# Cpne1 Copine-1, Rattus norvegicus [D4A1R8]

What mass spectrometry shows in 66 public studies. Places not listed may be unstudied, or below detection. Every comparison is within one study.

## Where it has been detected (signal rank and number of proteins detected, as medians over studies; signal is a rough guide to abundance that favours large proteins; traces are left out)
• heart primordium: #1100 of 7200 (1 study)
• astrocytes: #870 of 3700 (1 study)
• INS-1E cells: #1300 of 6300 (2 studies, 710 to 1800)
• C6 cells: #590 of 1300 (1 study)
• spleen: #850 of 2600 (1 study)
• INS-1 832/13 cells: #940 of 3200 (1 study)
• medial prefrontal cortex: #1100 of 4500 (1 study)
• thymus: #1100 of 3800 (1 study)
• oligodendrocyte precursor cells: #1000 of 3400 (1 study)
• NR8383 cells: #1400 of 6000 (1 study)
• primitive heart tube: #1500 of 7100 (1 study)
• frontal cortex: #1400 of 5800 (2 studies, 1100 to 1700)
• cultured neuronal cells: #1500 of 6300 (1 study)
• INS-1 cells: #1300 of 5000 (1 study)
• lung: #1400 of 5100 (3 studies, 950 to 1500)
• nucleus accumbens: #1600 of 5900 (2 studies, 1200 to 1900)
• cardiomyocytes: #1500 of 4200 (2 studies, 1300 to 1700)
• blood: #860 of 1400 (1 study)
• lateral septum: #1500 of 3800 (1 study)
• biotube graft: #980 of 1600 (1 study)
• submandibular gland: #1700 of 4700 (1 study)
• R28 cells: #1600 of 4200 (1 study)
• glomerulus: #2000 of 6200 (1 study)
• PC12 cells: #1600 of 3600 (3 studies, 660 to 2400)
• prostate: #1700 of 3900 (1 study)
• kidney: #2000 of 5100 (5 studies, 1600 to 2700)
• RCS cells: #1600 of 3400 (1 study)
• cardiac fibroblasts: #1500 of 2800 (1 study)
• medial amygdala: #1900 of 4500 (1 study)
• spinal cord: #2200 of 5500 (4 studies, 1200 to 2700)
• heart: #2300 of 5700 (2 studies, 1500 to 3200)
• Sertoli cells: #2100 of 4400 (1 study)
• spermatids: #2000 of 4200 (1 study)
• heart left ventricle: #2000 of 3900 (1 study)
• trigeminal ganglion: #2200 of 4800 (1 study)
• brain: #1800 of 3000 (6 studies, 1200 to 2800)
• right atrium: #2500 of 5700 (1 study)
• hippocampus: #2200 of 4600 (8 studies, middle half 2000 to 2700)
• ovary: #1600 of 2300 (1 study)
• spermatocytes: #2300 of 4300 (1 study)
• left atrium: #2600 of 5600 (1 study)
• cortical neurons: #2400 of 4700 (1 study)
• liver: #2100 of 3300 (6 studies, 1500 to 3300)
• bone marrow mesenchymal stromal cells: #3100 of 7300 (1 study)
• neocortex: #2100 of 3300 (1 study)
• testis: #2000 of 3100 (3 studies, 1900 to 3000)
• left ventricle: #2700 of 5400 (1 study)
• skeletal muscle: #2200 of 3400 (1 study)
• right ventricle: #2900 of 5300 (1 study)
• cerebral cortex: #2600 of 3900 (1 study)
• neurointermediate lobe of pituitary: #4000 of 7400 (2 studies, 2800 to 5200)
• kidney tubules: #3700 of 5900 (1 study)

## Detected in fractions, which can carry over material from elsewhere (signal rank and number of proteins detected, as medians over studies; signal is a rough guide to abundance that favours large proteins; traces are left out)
• INS-1E cells, cytoplasm: #880 of 6800 (1 study)
• frontal cortex, synaptosomes: #1200 of 6700 (1 study)

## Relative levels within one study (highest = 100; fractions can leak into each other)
• spleen 100, lung 87, brain 50, kidney 35, down to testis 24
• lung 100, kidney 67, skeletal muscle 44, testis 34
• fractions of INS-1E cells: cytoplasm 100, whole 32, nucleus 2, membranes 1

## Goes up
• 4 h after 13.5 min ischemia-reperfusion vs early time point, without preconditioning — left ventricular myocardium of adult male Sprague-Dawley rats — 1.5x (n=8)
• Tbx18 transduction vs GFP transduction — neonatal rat ventricular myocytes in culture — 1.3x (n=5)

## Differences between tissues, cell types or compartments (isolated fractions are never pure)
• brain vs liver — Rattus norvegicus — 2.2x higher (n=3)
• cytoplasm vs total lysate — Rattus norvegicus INS-1E cells — 2.4x higher (n=3)
• membrane fraction vs total lysate — Rattus norvegicus INS-1E cells — 34x lower (n=3)
• nucleus vs total lysate — Rattus norvegicus INS-1E cells — 20x lower (n=3)
• kidney vs lung — Rattus norvegicus — 2.2x lower (n=8, technical repeats)
• tubules vs glomeruli, after ex vivo perifusion — Rattus norvegicus — 4.8x lower (n=3)
• testis vs kidney — Rattus norvegicus — 1.9x lower (n=4)